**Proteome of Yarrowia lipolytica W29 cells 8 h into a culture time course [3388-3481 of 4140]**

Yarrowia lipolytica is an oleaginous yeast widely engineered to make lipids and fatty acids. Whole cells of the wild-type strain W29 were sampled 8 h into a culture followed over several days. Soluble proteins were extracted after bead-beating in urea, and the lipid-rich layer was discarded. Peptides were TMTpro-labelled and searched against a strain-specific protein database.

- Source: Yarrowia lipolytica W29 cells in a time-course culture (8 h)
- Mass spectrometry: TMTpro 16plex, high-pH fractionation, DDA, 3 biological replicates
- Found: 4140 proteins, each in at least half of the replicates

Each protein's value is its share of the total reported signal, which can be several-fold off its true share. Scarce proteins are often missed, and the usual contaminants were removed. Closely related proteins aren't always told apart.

{"id": "YALI_ATCC20460_B000230.1", "name": "Note:Protein of unknown function", "share (ppm)": 22, "detected_in": "3/3"}
{"id": "YALI_ATCC20460_B001200.1", "name": "Note:Protein of unknown function", "share (ppm)": 22, "detected_in": "3/3"}
{"id": "YALI_ATCC20460_D001390.1", "name": "Note:Similar to BCS1 Mitochondrial chaperone BCS1 (Saccharomyces cerevisiae (strain ATCC 204508 / S288c))", "share (ppm)": 22, "detected_in": "3/3"}
{"id": "NPC2", "name": "Note:Similar to NPC2 Phosphatidylglycerol/phosphatidylinositol transfer protein (Yarrowia lipolytica (strain CLIB 122 / E 150))", "share (ppm)": 22, "detected_in": "3/3"}
{"id": "YALI_ATCC20460_C005870.1", "name": "Note:Similar to NST1 Stress response protein NST1 (Yarrowia lipolytica (strain CLIB 122 / E 150))", "share (ppm)": 22, "detected_in": "3/3"}
{"id": "YALI_ATCC20460_E001490.1", "name": "Note:Similar to Txn2 Thioredoxin, mitochondrial (Rattus norvegicus)", "share (ppm)": 22, "detected_in": "3/3"}
{"id": "YALI_ATCC20460_C008550.1", "name": "Note:Protein of unknown function", "share (ppm)": 22, "detected_in": "2/3"}
{"id": "YALI_ATCC20460_F008230.1", "name": "Note:Similar to bub3 Mitotic checkpoint protein bub3 (Dictyostelium discoideum)", "share (ppm)": 22, "detected_in": "3/3"}
{"id": "YALI_ATCC20460_B007050.1", "name": "Note:Protein of unknown function", "share (ppm)": 21, "detected_in": "3/3"}
{"id": "YALI_ATCC20460_D001100.1", "name": "Note:Similar to RSE1 Pre-mRNA-splicing factor RSE1 (Yarrowia lipolytica (strain CLIB 122 / E 150))", "share (ppm)": 21, "detected_in": "3/3"}
{"id": "YALI_ATCC20460_E005080.1", "name": "Note:Similar to trs85-1 Transport protein particle subunit trs85-1 (Schizosaccharomyces pombe (strain 972 / ATCC 24843))", "share (ppm)": 21, "detected_in": "3/3"}
{"id": "YALI_ATCC20460_D004500.1", "name": "Note:Similar to TRM3 tRNA (guanosine(18)-2'-O)-methyltransferase (Saccharomyces cerevisiae (strain ATCC 204508 / S288c))", "share (ppm)": 21, "detected_in": "3/3"}
{"id": "YALI_ATCC20460_D005290.1", "name": "Note:Similar to gpi17 GPI transamidase component PIG-S homolog (Schizosaccharomyces pombe (strain 972 / ATCC 24843))", "share (ppm)": 21, "detected_in": "3/3"}
{"id": "YALI_ATCC20460_F001930.1", "name": "Note:Similar to YKE4 Zinc transporter YKE4 (Saccharomyces cerevisiae (strain ATCC 204508 / S288c))", "share (ppm)": 21, "detected_in": "3/3"}
{"id": "YALI_ATCC20460_B007360.1", "name": "Note:Similar to Protein BUD31 homolog (Branchiostoma belcheri)", "share (ppm)": 21, "detected_in": "2/3"}
{"id": "YALI_ATCC20460_F000310.1", "name": "Note:Protein of unknown function", "share (ppm)": 21, "detected_in": "3/3"}
{"id": "YALI_ATCC20460_B002620.1", "name": "Note:Protein of unknown function", "share (ppm)": 21, "detected_in": "3/3"}
{"id": "YALI_ATCC20460_E012930.1", "name": "Note:Similar to SMPD1 Sphingomyelin phosphodiesterase (Homo sapiens)", "share (ppm)": 21, "detected_in": "3/3"}
{"id": "YALI_ATCC20460_A005420.1", "name": "Note:Similar to SPBC216.01c Uncharacterized protein C216.01c (Schizosaccharomyces pombe (strain 972 / ATCC 24843))", "share (ppm)": 21, "detected_in": "3/3"}
{"id": "RBD2", "name": "Note:Similar to RBD2 Rhomboid-type serine protease 2 (Yarrowia lipolytica (strain CLIB 122 / E 150))", "share (ppm)": 21, "detected_in": "3/3"}
{"id": "YALI_ATCC20460_B005690.1", "name": "Note:Similar to KDM5C Lysine-specific demethylase 5C (Canis lupus familiaris)", "share (ppm)": 21, "detected_in": "3/3"}
{"id": "YALI_ATCC20460_E011020.1", "name": "Note:Similar to RKR1 E3 ubiquitin-protein ligase listerin (Saccharomyces cerevisiae (strain ATCC 204508 / S288c))", "share (ppm)": 21, "detected_in": "3/3"}
{"id": "YALI_ATCC20460_E014030.1", "name": "Note:Similar to HIS3 Imidazoleglycerol-phosphate dehydratase (Komagataella pastoris)", "share (ppm)": 21, "detected_in": "3/3"}
{"id": "YALI_ATCC20460_D011020.1", "name": "Note:Similar to SSL1 General transcription and DNA repair factor IIH subunit SSL1 (Saccharomyces cerevisiae (strain ATCC 204508 / S288c))", "share (ppm)": 21, "detected_in": "3/3"}
{"id": "PEX3", "name": "Note:Similar to PEX3 Peroxisomal biogenesis factor 3 (Yarrowia lipolytica (strain CLIB 122 / E 150))", "share (ppm)": 21, "detected_in": "3/3"}
{"id": "YAS2", "name": "Note:Protein of unknown function", "share (ppm)": 21, "detected_in": "3/3"}
{"id": "YALI_ATCC20460_C004260.1", "name": "Note:Protein of unknown function", "share (ppm)": 21, "detected_in": "3/3"}
{"id": "YALI_ATCC20460_C004480.1", "name": "Note:Similar to CPT1 Cholinephosphotransferase 1 (Saccharomyces cerevisiae (strain ATCC 204508 / S288c))", "share (ppm)": 21, "detected_in": "3/3"}
{"id": "YALI_ATCC20460_F011590.1", "name": "Note:Protein of unknown function", "share (ppm)": 21, "detected_in": "3/3"}
{"id": "YALI_ATCC20460_D002350.1", "name": "Note:Similar to ARB_06966 Altered inheritance of mitochondria protein 6 homolog ARB_06966 (Arthroderma benhamiae (strain ATCC MYA-4681 / CBS 112371))", "share (ppm)": 21, "detected_in": "3/3"}
{"id": "YALI_ATCC20460_F002630.1", "name": "Note:Protein of unknown function", "share (ppm)": 21, "detected_in": "2/3"}
{"id": "YALI_ATCC20460_F003870.1", "name": "Note:Protein of unknown function", "share (ppm)": 21, "detected_in": "3/3"}
{"id": "YALI_ATCC20460_A006820.1", "name": "Note:Similar to pncA Nicotinamidase (Acinetobacter baylyi (strain ATCC 33305 / BD413 / ADP1))", "share (ppm)": 21, "detected_in": "3/3"}
{"id": "YALI_ATCC20460_E006590.1", "name": "Note:Similar to CDC14 Tyrosine-protein phosphatase CDC14 (Candida albicans (strain SC5314 / ATCC MYA-2876))", "share (ppm)": 21, "detected_in": "2/3"}
{"id": "YALI_ATCC20460_D009480.1", "name": "Note:Protein of unknown function", "share (ppm)": 21, "detected_in": "2/3"}
{"id": "YAF9", "name": "Note:Similar to YAF9 Protein AF-9 homolog (Yarrowia lipolytica (strain CLIB 122 / E 150))", "share (ppm)": 21, "detected_in": "2/3"}
{"id": "YALI_ATCC20460_D010490.1", "name": "Note:Similar to SPCC1235.04c Probable FAD synthase (Schizosaccharomyces pombe (strain 972 / ATCC 24843))", "share (ppm)": 21, "detected_in": "3/3"}
{"id": "YALI_ATCC20460_D010350.1", "name": "Note:Similar to TRM44 tRNA (uracil-O(2)-)-methyltransferase (Yarrowia lipolytica (strain CLIB 122 / E 150))", "share (ppm)": 21, "detected_in": "3/3"}
{"id": "YALI_ATCC20460_B007500.1", "name": "Note:Similar to CUE3 RQC trigger complex subunit CUE3 (Saccharomyces cerevisiae (strain ATCC 204508 / S288c))", "share (ppm)": 20, "detected_in": "3/3"}
{"id": "YALI_ATCC20460_F012710.1", "name": "Note:Similar to KAS 3-oxoacyl-[acyl-carrier-protein] synthase, mitochondrial (Arabidopsis thaliana)", "share (ppm)": 20, "detected_in": "3/3"}
{"id": "YALI_ATCC20460_A005960.1", "name": "Note:Similar to meh Mesaconyl-C(4)-CoA hydratase (Chloroflexus aurantiacus (strain ATCC 29366 / DSM 635 / J-10-fl))", "share (ppm)": 20, "detected_in": "3/3"}
{"id": "YALI_ATCC20460_A000170.1", "name": "Note:Protein of unknown function", "share (ppm)": 20, "detected_in": "3/3"}
{"id": "YALI_ATCC20460_E010700.1", "name": "Note:Similar to mgtA GDP-mannose-dependent alpha-mannosyltransferase (Mycobacterium tuberculosis (strain CDC 1551 / Oshkosh))", "share (ppm)": 20, "detected_in": "2/3"}
{"id": "YALI_ATCC20460_C002020.1", "name": "Note:Protein of unknown function", "share (ppm)": 20, "detected_in": "3/3"}
{"id": "YALI_ATCC20460_E011430.1", "name": "Note:Similar to PRPF4 U4/U6 small nuclear ribonucleoprotein Prp4 (Bos taurus)", "share (ppm)": 20, "detected_in": "3/3"}
{"id": "YALI_ATCC20460_E004540.1", "name": "Note:Similar to klp9 Kinesin-like motor protein 9 (Schizosaccharomyces pombe (strain 972 / ATCC 24843))", "share (ppm)": 20, "detected_in": "3/3"}
{"id": "YALI_ATCC20460_F003960.1", "name": "Note:Similar to rev1 DNA repair protein rev1 (Schizosaccharomyces pombe (strain 972 / ATCC 24843))", "share (ppm)": 20, "detected_in": "3/3"}
{"id": "YALI_ATCC20460_F000030.1", "name": "Note:Similar to PSH1 RING finger protein PSH1 (Saccharomyces cerevisiae (strain ATCC 204508 / S288c))", "share (ppm)": 20, "detected_in": "2/3"}
{"id": "YALI_ATCC20460_F003290.1", "name": "Note:Similar to AIM29 Altered inheritance rate of mitochondria protein 29 (Saccharomyces cerevisiae (strain ATCC 204508 / S288c))", "share (ppm)": 20, "detected_in": "3/3"}
{"id": "YALI_ATCC20460_A003170.1", "name": "Note:Protein of unknown function", "share (ppm)": 20, "detected_in": "3/3"}
{"id": "YALI_ATCC20460_B006620.1", "name": "Note:Similar to GAP2 General amino-acid permease GAP2 (Candida albicans (strain SC5314 / ATCC MYA-2876))", "share (ppm)": 20, "detected_in": "3/3"}
{"id": "YALI_ATCC20460_A000410.1", "name": "Note:Similar to TMC1 AN1-type zinc finger protein TMC1 (Saccharomyces cerevisiae (strain ATCC 204508 / S288c))", "share (ppm)": 20, "detected_in": "2/3"}
{"id": "YALI_ATCC20460_A000790.1", "name": "Note:Protein of unknown function", "share (ppm)": 20, "detected_in": "3/3"}
{"id": "YALI_ATCC20460_D002960.1", "name": "Note:Similar to ftrA High affinity iron permease ftrA (Aspergillus fumigatus (strain ATCC MYA-4609 / CBS 101355 / FGSC A1100 / Af293))", "share (ppm)": 20, "detected_in": "3/3"}
{"id": "YALI_ATCC20460_F004140.1", "name": "Note:Similar to vps34 Phosphatidylinositol 3-kinase vps34 (Schizosaccharomyces pombe (strain 972 / ATCC 24843))", "share (ppm)": 20, "detected_in": "3/3"}
{"id": "YALI_ATCC20460_E007050.1", "name": "Note:Protein of unknown function", "share (ppm)": 20, "detected_in": "3/3"}
{"id": "YALI_ATCC20460_C004270.1", "name": "Note:Similar to YMR244W Uncharacterized protein YMR244W (Saccharomyces cerevisiae (strain ATCC 204508 / S288c))", "share (ppm)": 20, "detected_in": "3/3"}
{"id": "YALI_ATCC20460_A002370.1", "name": "Note:Similar to VHR2 Transcription factor VHR2 (Saccharomyces cerevisiae (strain ATCC 204508 / S288c))", "share (ppm)": 20, "detected_in": "3/3"}
{"id": "YALI_ATCC20460_C009170.1", "name": "Note:Protein of unknown function", "share (ppm)": 20, "detected_in": "3/3"}
{"id": "YALI_ATCC20460_C004300.1", "name": "Note:Similar to pch1 Cyclin pch1 (Schizosaccharomyces pombe (strain 972 / ATCC 24843))", "share (ppm)": 20, "detected_in": "3/3"}
{"id": "YALI_ATCC20460_E004740.1", "name": "Note:Similar to tazF FAD-binding monooxygenase tazF (Aspergillus terreus (strain NIH 2624 / FGSC A1156))", "share (ppm)": 20, "detected_in": "3/3"}
{"id": "YALI_ATCC20460_D003250.1", "name": "Note:Protein of unknown function", "share (ppm)": 20, "detected_in": "2/3"}
{"id": "YALI_ATCC20460_C001160.1", "name": "Note:Protein of unknown function", "share (ppm)": 20, "detected_in": "3/3"}
{"id": "YALI_ATCC20460_D000790.1", "name": "Note:Similar to CTSD Probable aspartic-type endopeptidase CTSD (Fragment) (Arthroderma otae (strain ATCC MYA-4605 / CBS 113480))", "share (ppm)": 20, "detected_in": "3/3"}
{"id": "YALI_ATCC20460_F000960.1", "name": "Note:Similar to ARD D-arabinitol 2-dehydrogenase [ribulose-forming] (Candida tropicalis)", "share (ppm)": 20, "detected_in": "3/3"}
{"id": "YALI_ATCC20460_E009540.1", "name": "Note:Protein of unknown function", "share (ppm)": 20, "detected_in": "3/3"}
{"id": "YALI_ATCC20460_B000590.1", "name": "Note:Similar to qcr9 Cytochrome b-c1 complex subunit 9, mitochondrial (Neurospora crassa (strain ATCC 24698 / 74-OR23-1A / CBS 708.71 / DSM 1257 / FGSC 987))", "share (ppm)": 20, "detected_in": "3/3"}
{"id": "YALI_ATCC20460_E002770.1", "name": "Note:Similar to ERG8 Phosphomevalonate kinase (Candida albicans (strain SC5314 / ATCC MYA-2876))", "share (ppm)": 20, "detected_in": "3/3"}
{"id": "YALI_ATCC20460_D007210.1", "name": "Note:Similar to APM3 AP-3 complex subunit mu (Eremothecium gossypii (strain ATCC 10895 / CBS 109.51 / FGSC 9923 / NRRL Y-1056))", "share (ppm)": 20, "detected_in": "3/3"}
{"id": "IND1", "name": "Note:Similar to IND1 Iron-sulfur protein IND1 (Yarrowia lipolytica (strain CLIB 122 / E 150))", "share (ppm)": 20, "detected_in": "3/3"}
{"id": "YALI_ATCC20460_F008750.1", "name": "Note:Similar to RAD3 General transcription and DNA repair factor IIH helicase subunit XPD/RAD3 (Saccharomyces cerevisiae (strain ATCC 204508 / S288c))", "share (ppm)": 20, "detected_in": "3/3"}
{"id": "YALI_ATCC20460_E010320.1", "name": "Note:Protein of unknown function", "share (ppm)": 19, "detected_in": "3/3"}
{"id": "YALI_ATCC20460_F003550.1", "name": "Note:Similar to sepH Cytokinesis protein sepH (Emericella nidulans (strain FGSC A4 / ATCC 38163 / CBS 112.46 / NRRL 194 / M139))", "share (ppm)": 19, "detected_in": "3/3"}
{"id": "YALI_ATCC20460_C003430.1", "name": "Note:Similar to CDC1 Cell division control protein 1 (Saccharomyces cerevisiae (strain ATCC 204508 / S288c))", "share (ppm)": 19, "detected_in": "3/3"}
{"id": "YALI_ATCC20460_B000320.1", "name": "Note:Similar to oca2 Serine/threonine-protein kinase oca2 (Schizosaccharomyces pombe (strain 972 / ATCC 24843))", "share (ppm)": 19, "detected_in": "3/3"}
{"id": "YALI_ATCC20460_C005490.1", "name": "Note:Similar to TAZ1 Tafazzin (Saccharomyces cerevisiae (strain ATCC 204508 / S288c))", "share (ppm)": 19, "detected_in": "2/3"}
{"id": "YALI_ATCC20460_F002970.1", "name": "Note:Similar to DDB_G0272012 Putative fatty acid elongase DDB_G0272012 (Dictyostelium discoideum)", "share (ppm)": 19, "detected_in": "3/3"}
{"id": "YALI_ATCC20460_C005650.1", "name": "Note:Protein of unknown function", "share (ppm)": 19, "detected_in": "3/3"}
{"id": "YALI_ATCC20460_B001600.1", "name": "Note:Similar to MCX1 ATP-dependent clpX-like chaperone, mitochondrial (Saccharomyces cerevisiae (strain ATCC 204508 / S288c))", "share (ppm)": 19, "detected_in": "2/3"}
{"id": "YALI_ATCC20460_A000550.1", "name": "Note:Similar to OYE1 NADPH dehydrogenase 1 (Saccharomyces pastorianus)", "share (ppm)": 19, "detected_in": "2/3"}
{"id": "YALI_ATCC20460_F007380.1", "name": "Note:Similar to VPS41 Vacuolar protein sorting-associated protein 41 (Saccharomyces cerevisiae (strain ATCC 204508 / S288c))", "share (ppm)": 19, "detected_in": "3/3"}
{"id": "YALI_ATCC20460_F007820.1", "name": "Note:Similar to DMA2 E3 ubiquitin-protein ligase DMA2 (Saccharomyces cerevisiae (strain YJM789))", "share (ppm)": 19, "detected_in": "3/3"}
{"id": "YALI_ATCC20460_D009210.1", "name": "Note:Similar to YBR287W Uncharacterized transporter YBR287W (Saccharomyces cerevisiae (strain ATCC 204508 / S288c))", "share (ppm)": 19, "detected_in": "3/3"}
{"id": "YALI_ATCC20460_B002230.1", "name": "Note:Similar to ard1 N-terminal acetyltransferase A complex catalytic subunit ard1 (Schizosaccharomyces pombe (strain 972 / ATCC 24843))", "share (ppm)": 19, "detected_in": "3/3"}
{"id": "YALI_ATCC20460_F011090.1", "name": "Note:Similar to MSD1 Aspartate--tRNA ligase, mitochondrial (Saccharomyces cerevisiae (strain ATCC 204508 / S288c))", "share (ppm)": 19, "detected_in": "3/3"}
{"id": "YALI_ATCC20460_D001330.1", "name": "Note:Protein of unknown function", "share (ppm)": 19, "detected_in": "2/3"}
{"id": "YALI_ATCC20460_B003960.1", "name": "Note:Similar to Trappc1 Trafficking protein particle complex subunit 1 (Mus musculus)", "share (ppm)": 19, "detected_in": "3/3"}
{"id": "YALI_ATCC20460_F005740.1", "name": "Note:Similar to MST11 Mitogen-activated protein kinase kinae kinase MST11 (Pyricularia oryzae (strain 70-15 / ATCC MYA-4617 / FGSC 8958))", "share (ppm)": 19, "detected_in": "2/3"}
{"id": "YALI_ATCC20460_E011880.1", "name": "Note:Similar to FAB1 1-phosphatidylinositol 3-phosphate 5-kinase FAB1 (Saccharomyces cerevisiae (strain ATCC 204508 / S288c))", "share (ppm)": 19, "detected_in": "3/3"}
{"id": "YALI_ATCC20460_B002170.1", "name": "Note:Similar to prp3 U4/U5/U6 small nuclear ribonucleoprotein prp3 (Schizosaccharomyces pombe (strain 972 / ATCC 24843))", "share (ppm)": 19, "detected_in": "3/3"}
{"id": "YALI_ATCC20460_F004910.1", "name": "Note:Similar to CDO1 Cysteine dioxygenase (Ajellomyces capsulatus (strain G186AR / H82 / ATCC MYA-2454 / RMSCC 2432))", "share (ppm)": 19, "detected_in": "3/3"}
{"id": "YALI_ATCC20460_F012150.1", "name": "Note:Similar to dus2 tRNA-dihydrouridine(20) synthase", "share (ppm)": 19, "detected_in": "3/3"}
{"id": "YALI_ATCC20460_F008550.1", "name": "Note:Protein of unknown function", "share (ppm)": 19, "detected_in": "3/3"}
{"id": "YALI_ATCC20460_D003210.1", "name": "Note:Protein of unknown function", "share (ppm)": 19, "detected_in": "3/3"}